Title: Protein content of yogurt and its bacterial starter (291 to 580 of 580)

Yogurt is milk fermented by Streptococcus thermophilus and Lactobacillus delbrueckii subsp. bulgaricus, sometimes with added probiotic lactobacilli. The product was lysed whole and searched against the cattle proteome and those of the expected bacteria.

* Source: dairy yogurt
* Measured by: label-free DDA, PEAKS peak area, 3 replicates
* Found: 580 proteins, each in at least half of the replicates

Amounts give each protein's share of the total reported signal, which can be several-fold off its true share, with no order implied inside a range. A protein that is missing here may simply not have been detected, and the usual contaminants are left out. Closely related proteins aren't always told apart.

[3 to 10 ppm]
* Ig-like domain-containing protein (A0A3Q1MSF6) from Bos taurus
* Acetoin dehydrogenase complex E1 component beta subunit (acoB) from Streptococcus thermophilus
* ANG2 protein (ANG2) from Bos taurus
* Annexin A5 (ANXA5) from Bos taurus
* Rho GDP dissociation inhibitor alpha (ARHGDIA) from Bos taurus
* Aspartate-semialdehyde dehydrogenase (asd) from Streptococcus thermophilus
* Asparagine--tRNA ligase (asnS) from Streptococcus thermophilus
* ATP synthase epsilon chain (atpC) from Streptococcus thermophilus
* Complement component C9 (C9) from Bos taurus
* Carbamoyl phosphate synthase large chain (carB) from Streptococcus thermophilus
* Cathelicidin-4 (CATHL4) from Bos taurus
* C-C motif chemokine (CCL28) from Bos taurus
* CD59 molecule (CD59) from Bos taurus
* CD5 molecule like (CD5L) from Bos taurus
* CD81 antigen (CD81) from Bos taurus
* Cadherin-1 (CDH1) from Bos taurus
* Complement factor D (CFD) from Bos taurus
* Chitinase domain-containing protein 1 (CHID1) from Bos taurus
* Global transcriptional regulator CodY (codY) from Streptococcus thermophilus
* Collagen type XVIII alpha 1 chain (COL18A1) from Bos taurus
* Cu2+-Cu+-Ag+-P-type ATPase (copB) from Streptococcus thermophilus
* C-X-C motif chemokine (CXCL3) from Bos taurus
* 2,3,4,5-tetrahydropyridine-2,6-dicarboxylate N-acetyltransferase (dapH) from Streptococcus thermophilus
* DnaJ heat shock protein family (Hsp40) member B9 (DNAJB9) from Bos taurus
* Enolase (eno) from Lactobacillus acidophilus
* Ezrin (EZR) from Bos taurus
* Formate--tetrahydrofolate ligase (fhs) from Streptococcus thermophilus
* Fibrous sheath interacting protein 2 (FSIP2) from Bos taurus
* Cell division protein FtsA (ftsA) from Streptococcus thermophilus
* Galactose-1-phosphate uridylyltransferase (galT) from Streptococcus thermophilus
* Glyceraldehyde-3-phosphate dehydrogenase (GAPDH) from Bos taurus
* Vitamin D-binding protein (GC) from Bos taurus
* Phosphoglucosamine mutase (glmM) from Streptococcus thermophilus
* Glutamate--tRNA ligase (gltX) from Streptococcus thermophilus
* Serine hydroxymethyltransferase (glyA) from Streptococcus thermophilus
* Glycine--tRNA ligase alpha subunit (glyQ) from Streptococcus thermophilus
* Glycine--tRNA ligase beta subunit (glyS) from Streptococcus thermophilus
* Guanine nucleotide-binding protein G(I)/G(S)/G(T) subunit beta-1 (GNB1) from Bos taurus
* Transcription elongation factor GreA (greA) from Streptococcus thermophilus
* Isoleucine--tRNA ligase (ileS) from Streptococcus thermophilus
* ITIH2 protein (ITIH2) from Bos taurus
* Tagatose 1 6-diphosphate aldolase (lacD) from Lacticaseibacillus paracasei
* L-lactate dehydrogenase (ldh) from Lacticaseibacillus paracasei
* Leucine--tRNA ligase (leuS) from Streptococcus thermophilus
* Uncharacterized NAD(FAD)-dependent dehydrogenase (LSEI_0397) from Lacticaseibacillus paracasei
* S-ribosylhomocysteine lyase (luxS) from Streptococcus thermophilus
* Ribonucleoside-diphosphate reductase (nrdE) from Streptococcus thermophilus
* 5'-nucleotidase (NT5E) from Bos taurus
* Protein disulfide-isomerase (P4HB) from Bos taurus
* Glucan binding protein (pcsB) from Streptococcus thermophilus
* Dipeptidase (pepQ) from Streptococcus thermophilus
* Xaa-Pro dipeptidyl-peptidase (pepX) from Streptococcus thermophilus
* Formate acetyltransferase (pfl) from Streptococcus thermophilus
* Enoyl CoA hydratase (phaB) from Streptococcus thermophilus
* Peptidyl-prolyl cis-trans isomerase B (PPIB) from Bos taurus
* Peptidyl-prolyl cis-trans isomerase (pplB) from Streptococcus thermophilus
* Prosaposin (PSAP) from Bos taurus
* Phosphoribosylaminoimidazole-succinocarboxamide synthase (purC) from Streptococcus thermophilus
* Phosphoribosylamine--glycine ligase (purD) from Streptococcus thermophilus
* Pyruvate kinase (pyk) from Lactobacillus delbrueckii
* Orotate phosphoribosyltransferase (pyrE) from Streptococcus thermophilus
* Bifunctional protein PyrR (pyrR) from Streptococcus thermophilus
* Primary amine oxidase, liver isozyme (Q29437) from Bos taurus
* Protein HP-25 homolog 2 (Q2KIU3) from Bos taurus
* Rac family small GTPase 1 (RAC1) from Bos taurus
* Single-stranded-DNA-specific exonuclease RecJ (recJ) from Lactobacillus acidophilus
* Transforming protein RhoA (RHOA) from Bos taurus
* dTDP-glucose 4 6-dehydratase (rmlB) from Streptococcus thermophilus
* dTDP-4-keto-L-rhamnose reductase (rmlC) from Streptococcus thermophilus
* Ribonuclease J (rnj) from Streptococcus thermophilus
* Large ribosomal subunit protein bL28 (rpmB) from Streptococcus thermophilus
* Large ribosomal subunit protein uL29 (rpmC) from Streptococcus thermophilus
* Small ribosomal subunit protein bS6 (rpsF) from Streptococcus thermophilus
* Response regulator (Homolog to csrR/covR Spy) (rr01) from Streptococcus thermophilus
* Protein S100-A12 (S100A12) from Bos taurus
* S100 calcium binding protein A9 (S100A9) from Bos taurus
* Nucleotide exchange factor SIL1 (SIL1) from Bos taurus
* SUF system FeS cluster assembly SufBD N-terminal domain-containing protein (stu0165) from Streptococcus thermophilus
* SUF system FeS cluster assembly SufBD N-terminal domain-containing protein (stu0168) from Streptococcus thermophilus
* Phasin family protein (stu1063) from Streptococcus thermophilus
* ABC transporter drug resistance ATPase-2 (Drug RA2) family ATP binding protein (stu2020) from Streptococcus thermophilus
* Transforming growth factor beta-2 proprotein (TGFB2) from Bos taurus
* Threonine--tRNA ligase (thrS) from Streptococcus thermophilus
* TIMP metallopeptidase inhibitor 3 (TIMP3) from Bos taurus
* Tripeptidyl-peptidase 1 (TPP1) from Bos taurus
* Thioredoxin reductase (trxB1) from Streptococcus thermophilus
* Elongation factor Tu (tuf) from Lacticaseibacillus paracasei
* Large ribosomal subunit assembly factor BipA (typA) from Streptococcus thermophilus
* Urease subunit alpha (ureC) from Streptococcus thermophilus
* Vesicle amine transport 1 (VAT1) from Bos taurus
* Tryptophan--tRNA ligase, cytoplasmic (WARS1) from Bos taurus

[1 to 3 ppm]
* Ig-like domain-containing protein (A0A3Q1LI44) from Bos taurus
* SEA domain-containing protein (A0A3Q1LQ52) from Bos taurus
* L-lactate dehydrogenase (A0A3Q1M4R3) from Bos taurus
* Angiotensinogen (AGT) from Bos taurus
* Alpha-amylase (amyL) from Streptococcus thermophilus
* Annexin (ANXA1) from Bos taurus
* ADP-ribosylation factor 3 (ARF3) from Bos taurus
* Argininosuccinate synthase (argG) from Streptococcus thermophilus
* Arginine--tRNA ligase (argS) from Streptococcus thermophilus
* Phospho-2-dehydro-3-deoxyheptonate aldolase (aroG1) from Streptococcus thermophilus
* Aspartate aminotransferase putative (aspC2) from Streptococcus thermophilus
* Aspartate aminotransferase putative (aspC3) from Streptococcus thermophilus
* Aspartate--tRNA ligase (aspS) from Streptococcus thermophilus
* ATP synthase gamma chain (atpG) from Streptococcus thermophilus
* C4b-binding protein alpha chain (C4BPA) from Bos taurus
* Cathelicidin-2 (CATHL2) from Bos taurus
* Membrane cofactor protein (CD46) from Bos taurus
* Complement factor H (CFH) from Bos taurus
* ATP-dependent Clp protease ATP-binding subunit ClpX (clpX) from Streptococcus thermophilus
* Ciliary neurotrophic factor receptor (CNTFR) from Bos taurus
* Cartilage acidic protein 1 (CRTAC1) from Bos taurus
* Cathepsin B (CTSB) from Bos taurus
* Procathepsin L (CTSL) from Bos taurus
* Cathepsin Z (CTSZ) from Bos taurus
* Beta-defensin 6 (DEFB6) from Bos taurus
* GTPase Der (der) from Streptococcus thermophilus
* Peroxide resistance protein non-heme iron-containing ferritin (dpr) from Streptococcus thermophilus
* phosphopyruvate hydratase (ENO1) from Bos taurus
* ATP-dependent zinc metalloprotease FtsH (ftsH) from Streptococcus thermophilus
* Histone H2A/H2B/H3 domain-containing protein (G3N0F3) from Bos taurus
* Galactokinase (galK) from Streptococcus thermophilus
* UTP--glucose-1-phosphate uridylyltransferase (galU) from Streptococcus thermophilus
* Glutamyl-tRNA(Gln) amidotransferase subunit A (gatA) from Streptococcus thermophilus
* Bifunctional protein GlmU (glmU) from Streptococcus thermophilus
* 2 3-bisphosphoglycerate-dependent phosphoglycerate mutase (gpmA) from Lacticaseibacillus paracasei
* Glycerol-3-phosphate dehydrogenase [NAD(P)+] (gpsA) from Streptococcus thermophilus
* Histone H2B (H2B) from Bos taurus
* Histone H2B (H2BC11) from Bos taurus
* L-2-hydroxyisocaproate dehydrogenase (hdhL) from Streptococcus thermophilus
* Haptoglobin (HP) from Bos taurus
* Ribosome hibernation promoting factor (hpf) from Streptococcus thermophilus
* Heparanase (HPSE) from Bos taurus
* Hypoxanthine-guanine phosphoribosyltransferase (hpt) from Streptococcus thermophilus
* Heat shock 70 kDa protein 13 (HSPA13) from Bos taurus
* Stress-70 protein, mitochondrial (HSPA9) from Bos taurus
* Insulin like growth factor binding protein 7 (IGFBP7) from Bos taurus
* Interleukin 17 receptor E like (IL17REL) from Bos taurus
* Dihydroxy-acid dehydratase (ilvD) from Streptococcus thermophilus
* Translation initiation factor IF-3 (infC) from Streptococcus thermophilus
* Pyruvate kinase (kpyK) from Lactobacillus acidophilus
* Cytoplasmic membrane protein (lemA) from Streptococcus thermophilus
* Ig-like domain-containing protein (LOC100300716) from Bos taurus
* Ig-like domain-containing protein (LOC104968484) from Bos taurus
* Histone H4 (LOC115945178) from Bos taurus
* Histone H4 (LOC525863) from Bos taurus
* Serpin domain-containing protein (LOC784932) from Bos taurus
* Leucine rich alpha-2-glycoprotein 1 (LRG1) from Bos taurus
* Pyruvate kinase (LSEI_1365) from Lacticaseibacillus paracasei
* PTS system mannose-specific EIIAB component (manL) from Streptococcus thermophilus
* S-adenosylmethionine synthase (metK) from Streptococcus thermophilus
* Methionine import ATP-binding protein MetN (metN) from Streptococcus thermophilus
* Methionine--tRNA ligase (metS) from Streptococcus thermophilus
* Mucin-1 (MUC1) from Bos taurus
* Mucin 15 cell surface associated (MUC15) from Bos taurus
* UDP-N-acetylmuramate--L-alanine ligase (murC) from Streptococcus thermophilus
* UDP-N-acetylmuramoylalanine--D-glutamate ligase (murD) from Streptococcus thermophilus
* Nucleoside diphosphate kinase A 2 (NME1-2) from Bos taurus
* Nucleoside diphosphate kinase B (NME2) from Bos taurus
* 2-dehydropantoate 2-reductase (panE) from Streptococcus thermophilus
* Pyridoxal kinase (PDXK) from Bos taurus
* Endopeptidase O (pepO) from Streptococcus thermophilus
* Dipeptidase (pepV) from Streptococcus thermophilus
* Profilin-1 (PFN1) from Bos taurus
* Phenylalanine--tRNA ligase alpha subunit (pheS) from Streptococcus thermophilus
* Phenylalanine--tRNA ligase beta subunit (pheT) from Streptococcus thermophilus
* Perilipin (PLIN3) from Bos taurus
* Phosphoenolpyruvate carboxylase (ppc) from Streptococcus thermophilus
* Peptidyl-prolyl cis-trans isomerase (ppiA) from Streptococcus thermophilus
* Peroxiredoxin-4 (PRDX4) from Bos taurus
* Peptide chain release factor 1 (prfA) from Streptococcus thermophilus
* Ribose-phosphate pyrophosphokinase (prsA1) from Streptococcus thermophilus
* Putative ribose-phosphate pyrophosphokinase (prsA2) from Streptococcus thermophilus
* Parathyroid hormone-related protein (PTHLH) from Bos taurus
* N5-carboxyaminoimidazole ribonucleotide mutase (purE) from Streptococcus thermophilus
* Dihydroorotate dehydrogenase (pyrDa) from Streptococcus thermophilus
* CTP synthase (pyrG) from Streptococcus thermophilus
* Protein HP-25 homolog 1 (Q2KIX7) from Bos taurus
* RAB11A member RAS onco family (RAB11A) from Bos taurus
* RAB1B member RAS onco family (RAB1B) from Bos taurus
* RAS like proto-onco A (RALA) from Bos taurus
* Ras-related protein Rap-1b (RAP1B) from Bos taurus
* Retinol-binding protein (RBP4) from Bos taurus
* DEAD-box ATP-dependent RNA helicase CshA (rheA) from Streptococcus thermophilus
* Glucose-1-phosphate thymidylyltransferase (rmlA) from Streptococcus thermophilus
* dTDP-4-dehydrorhamnose reductase (rmlD) from Streptococcus thermophilus
* DNA-directed RNA polymerase subunit epsilon (rpoY) from Streptococcus thermophilus
* Syndecan binding protein (SDCBP) from Bos taurus
* D-3-phosphoglycerate dehydrogenase (serA) from Streptococcus thermophilus
* Phosphoserine aminotransferase (serC) from Streptococcus thermophilus
* Serpin A3-5 (SERPINA3-5) from Bos taurus
* Leukocyte elastase inhibitor (SERPINB1) from Bos taurus
* Serpin family D member 1 (SERPIND1) from Bos taurus
* UPF0210 protein stu0113 (stu0113) from Streptococcus thermophilus
* Probable transcriptional regulatory protein stu0195 (stu0195) from Streptococcus thermophilus
* Polar amino acid ABC uptake transporter substrate binding protein (stu1162) from Streptococcus thermophilus
* CsbD-like domain-containing protein (stu1360) from Streptococcus thermophilus
* Asp23/Gls24 family envelope stress response protein (stu1739) from Streptococcus thermophilus
* Carbonic anhydrase (stu1820) from Streptococcus thermophilus
* Alkaline shock response membrane anchor protein AmaP (stu1983) from Streptococcus thermophilus
* Syntaxin binding protein 2 (STXBP2) from Bos taurus
* Transforming growth factor beta receptor 3 (TGFBR3) from Bos taurus
* Thrombospondin 1 (THBS1) from Bos taurus
* TKT protein (TKT) from Bos taurus
* Thioredoxin (trxA1) from Streptococcus thermophilus
* Elongation factor Tu (tuf) from Lactobacillus delbrueckii
* Thioredoxin (TXN) from Bos taurus
* Urease accessory protein UreE (ureE) from Streptococcus thermophilus
* Urease accessory protein UreG (ureG) from Streptococcus thermophilus
* Preprotein translocase YajC subunit putative (yajC) from Streptococcus thermophilus
* Ribosome-binding ATPase YchF (ychF) from Streptococcus thermophilus
* Synaptobrevin homolog YKT6 (YKT6) from Bos taurus
* Jacalin-type lectin domain-containing protein (ZG16B) from Bos taurus

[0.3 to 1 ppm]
* peptidylprolyl isomerase (A0A3Q1MWV0) from Bos taurus
* Putative protein-lysine deacylase ABHD14B (ABHD14B) from Bos taurus
* ABO alpha 1-3-N-acetylgalactosaminyltransferase and alpha 1-3-galactosyltransferase (ABO) from Bos taurus
* Dihydrolipoamide acetyltransferase component of pyruvate dehydrogenase complex (acoC) from Streptococcus thermophilus
* Long-chain-fatty-acid--CoA ligase (ACSL1) from Bos taurus
* Agrin (AGRN) from Bos taurus
* Alkaline phosphatase, tissue-nonspecific isozyme (ALPL) from Bos taurus
* Adenine phosphoribosyltransferase (apt) from Streptococcus thermophilus
* Aminotransferase (aspC1) from Streptococcus thermophilus
* ATP synthase subunit b (atpF) from Streptococcus thermophilus
* Bassoon presynaptic cytomatrix protein (BSN) from Bos taurus
* Complement C5 (C5) from Bos taurus
* Carbamoyl-phosphate synthase small chain (carA) from Streptococcus thermophilus
* C-C motif chemokine (CCL26) from Bos taurus
* CD109 molecule (CD109) from Bos taurus
* Cystatin E/M (CST6) from Bos taurus
* Stromal cell-derived factor 1 (CXCL12) from Bos taurus
* Dehydrogenase/reductase (SDR family) member 1 (DHRS1) from Bos taurus
* Cell division initiation protein (divIVA) from Streptococcus thermophilus
* Chaperone protein DnaK (dnaK) from Lactobacillus acidophilus
* Tyrosine-protein phosphatase (epsB) from Streptococcus thermophilus
* FAM20C golgi associated secretory pathway kinase (FAM20C) from Bos taurus
* Signal recognition particle protein (ffh) from Streptococcus thermophilus
* Ig-like domain-containing protein (G5E5V1) from Bos taurus
* Aspartyl/glutamyl-tRNA(Asn/Gln) amidotransferase subunit B (gatB) from Streptococcus thermophilus
* Glycerol-3-phosphate dehydrogenase (GPD1) from Bos taurus
* DNA gyrase subunit B (gyrB) from Streptococcus thermophilus
* Aminoacylase/N-acyl-L-amino acid amidohydrolase/hippurate hydrolase (hipO1) from Streptococcus thermophilus
* Cell cycle regulation histidine triad (HIT) protein (hit) from Streptococcus thermophilus
* Heparan sulfate proteoglycan 2 (HSPG2) from Bos taurus
* Inhibitor of carbonic anhydrase (INHCA) from Bos taurus
* Lymphocyte cytosolic protein 1 (LCP1) from Bos taurus
* 2-isopropylmalate synthase (leuA) from Streptococcus thermophilus
* Pregnancy zone protein (LOC506828) from Bos taurus
* DNA-binding protein HU (LSEI_1381) from Lacticaseibacillus paracasei
* Universal stress protein UspA related nucleotide-binding protein (LSEI_2147) from Lacticaseibacillus paracasei
* Lysine--tRNA ligase (lysS) from Streptococcus thermophilus
* Mannose PTS system component IID (manN) from Streptococcus thermophilus
* Multiple inositol polyphosphate phosphatase 1 (MINPP1) from Bos taurus
* tRNA uridine 5-carboxymethylaminomethyl modification enzyme MnmG (mnmG) from Streptococcus thermophilus
* Nectin cell adhesion molecule 2 (NECTIN2) from Bos taurus
* Transcription termination/antitermination protein NusG (nusG) from Streptococcus thermophilus
* GTPase Obg (obg) from Streptococcus thermophilus
* Protein disulfide-isomerase (PDIA3) from Bos taurus
* Phosphoglycerate mutase 1 (PGAM1) from Bos taurus
* Pyruvate kinase (PKM) from Bos taurus
* Phospholipase B-like (PLBD2) from Bos taurus
* N5-carboxyaminoimidazole ribonucleotide synthase (purK) from Streptococcus thermophilus
* Allergen Bos d 2 (Q28133) from Bos taurus
* Protein RecA (recA) from Streptococcus thermophilus
* Small ribosomal subunit protein uS8 (rpsH) from Lactobacillus delbrueckii
* Selenoprotein P (SELENOP) from Bos taurus
* Superoxide dismutase [Cu-Zn] (SOD1) from Bos taurus
* Signal recognition particle receptor subunit alpha (SRPRA) from Bos taurus
* Uncharacterized protein (stu0254) from Streptococcus thermophilus
* Sugar-phosphatase (stu1154) from Streptococcus thermophilus
* DUF536 domain-containing protein (stu1602) from Streptococcus thermophilus
* DhaL domain-containing protein (stu1875) from Streptococcus thermophilus
* Transcobalamin-2 (TCN2) from Bos taurus
* Triosephosphate isomerase (tpiA) from Lacticaseibacillus paracasei
* K+ transporter (Trk) NAD+ binding protein (trkA2) from Streptococcus thermophilus
* Tryptophan--tRNA ligase (trpS) from Streptococcus thermophilus
* Thioredoxin domain containing 5 (TXNDC5) from Bos taurus
* Tyrosine--tRNA ligase 1 (tyrS1) from Streptococcus thermophilus
* 14-3-3 protein zeta/delta (YWHAZ) from Bos taurus

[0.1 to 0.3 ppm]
* Chorismate synthase (aroC) from Streptococcus thermophilus
* Bacteriocin transport accessory protein putative (bta) from Streptococcus thermophilus
* Golgi apparatus protein 1 (GLG1) from Bos taurus
* DNA gyrase subunit A (gyrA) from Streptococcus thermophilus
* Iduronate 2-sulfatase (IDS) from Bos taurus
* Sialidase-1 (NEU1) from Bos taurus
* procollagen-lysine 5-dioxygenase (PLOD1) from Bos taurus
* Ribulose-phosphate 3-epimerase (rpe) from Streptococcus thermophilus
* Alpha-2-antiplasmin (SERPINF2) from Bos taurus
* TSG101 protein (TSG101) from Bos taurus
* UTP--glucose-1-phosphate uridylyltransferase (UGP2) from Bos taurus

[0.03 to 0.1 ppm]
* Tyrosine 3-monooxygenase/tryptophan 5-monooxygenase activation protein beta (YWHAB)